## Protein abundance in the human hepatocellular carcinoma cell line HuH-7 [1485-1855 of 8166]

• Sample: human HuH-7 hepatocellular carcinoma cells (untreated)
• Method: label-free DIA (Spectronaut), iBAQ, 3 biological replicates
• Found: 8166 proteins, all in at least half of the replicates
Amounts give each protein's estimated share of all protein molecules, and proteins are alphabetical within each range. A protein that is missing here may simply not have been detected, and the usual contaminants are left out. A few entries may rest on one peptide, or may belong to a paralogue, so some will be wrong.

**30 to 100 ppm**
AARSD1; ABCF2; ACOX1; ADD3; AFG3L2; AGFG1; AGK; AHCYL2; AIDA; AK6; AKAP17A; ALDH1B1; ALDH4A1; AMPD2; AP1B1; AP1S1; AP2A1; AP3M1; ARFGAP2; ARHGAP18; ARHGAP5; ARL3; ARL6IP5; ARL8A; ARL8B; ARMC6; ARMT1.
ARPC1A; ASF1B; ATG3; ATP5IF1; ATP6V1B1; ATXN10; B4GAT1; BAG6; BAIAP2L1; BCAS2; BCAT1; BCL2L1; BRD3; BRIX1; BUD31; C11orf98; CAPN1; CBS; CCDC50; CCDC6; CD2AP; CD7; CERS2; CHD4; CHERP; CHMP2A; CHTF18.
CHTOP; CIRBP; CISD1; CISD2; CLPX; CMC2; CNBP; COA3; COASY; COPG2; COPS6; COX6B1; CPD; CSK; CSTF2; CTNNBL1; CTSA; CTSB; CTSC; CTSE; CWC15; DAP3; DCTN1; DCXR; DDAH1; DDX18; DDX23.
DDX27; DDX39A; DDX42; DDX47; DENR; DHFR; DHRS7; DIAPH1; DIS3; DNAJA2; DNAJA3; DNAJC15; DNPH1; DPYSL3; DR1; DRAP1; DUT; EEA1; EGFR; EHD3; ELMOD2; EMD; EML4; ENOPH1; EPHA2; FAM107B; FAM136A.
FAM151A; FAM3C; FAM50A; FERMT2; FIP1L1; FKBP10; FKBP8; FN1; GABARAPL1; GALM; GALNT2; GAR1; GCA; GCN1; GCSH; GDI1; GFM1; GFPT2; GGCT; GGH; GJA1; GLB1; GMPPA; GMPS; GNA11; GNAI1; GNAI3.
GNB1; GNL1; GNL3; GOLGA7; GOLT1B; GOSR2; GPKOW; GPX1; GPX8; GRK2; GRWD1; GTPBP4; H1-3; HCFC1; HDGFL2; HERC4; HEXB; HGH1; HMOX1; HPRT1; HSPBP1; IK; IKBIP; IPO9; IQGAP2; ISOC2; ITGA6.
JMJD6; KDM2A; KPNA3; LACTB2; LARP1; LIMA1; LIN7C; LMO7; LRRC40; LSM5; LYAR; LYRM7; LZIC; MAD2L1; MAP2K1; MAT1A; METTL1; MIPEP; MMAB; MOB1B; MOV10; MPHOSPH6; MRPL15; MRPL16; MRPL17; MRPL24; MRPL43.
MRPL50; MRPL58; MRPS22; MRPS6; MTREX; MVK; MYBBP1A; MYH11; MYO1C; NAPG; NCEH1; NCOA5; NDUFA12; NDUFA2; NDUFA6; NDUFB1; NDUFB11; NDUFS1; NDUFS2; NDUFS8; NECTIN2; NELFE; NFYA; NHP2; NIFK; NOB1; NOL7.
NOMO2; NOP16; NOSIP; NSUN2; NT5C2; NUDCD1; NUDT4; NUP35; ORMDL2; OSTF1; P4HA2; PAK1; PALM2AKAP2; PALMD; PAPSS1; PARD6B; PBK; PCK2; PDCD10; PDE12; PDXK; PEG10; PFKM; PGM2; PHLDA1; PIN4; PLOD3.
PMPCA; PMPCB; POFUT1; POLDIP3; POLR2E; POLR2H; POLR2K; PPAT; PPIF; PPP1R8; PPP4C; PRKACA; PRPF6; PSAP; PSIP1; PSMD9; PTPN1; PYCR2; QNG1; RAB8A; RAB9A; RABIF; RAMAC; RANBP3; RAP1A; RBBP7; RBBP9.
RBM10; RDH11; REEP6; RELA; RER1; RNASEH2C; ROBO1; RP2; RPA2; RPF2; RTL8C; SARS2; SART3; SCAMP4; SCARB1; SCO1; SDC1; SEC13; SEC23IP; SEC24A; SEC24D; SEC61A1; SEC61A2; SEC63; SEPHS1; SERPINB9; SF3B4.
SF3B5; SHTN1; SKIC8; SMAP1; SMARCA5; SMARCC1; SMC1A; SMC3; SMC4; SMNDC1; SMU1; SNAP23; SNRNP27; SNTB2; SRP54; SRP72; SRPRA; STK24; STRN3; SUCLG1; SUCLG2; SUGP2; SULT2A1; SUMF2; SUPT5H; SYPL1; TBC1D15.
TGFBI; THOC3; TIMM23; TIMM50; TIPRL; TKFC; TMED2; TMEM123; TMEM33; TOLLIP; TOR1AIP1; TP53I3; TPR; TPX2; TRA2A; TRIM11; TRMT10C; TSR1; TST; TTLL12; TUBB4A; TUBG1; TWF2; TXNDC9; UBA5; UBE2A; UBE2G1.
UBE2H; UBE2S; UBFD1; UBTF; UBXN7; UCHL5; UQCR10; VAMP8; VRK1; WASL; WDR12; XPNPEP1; YBX3; YKT6; ZC3H15; ZFR; ZMPSTE24; ZNF207; ZNF326; ZNF444.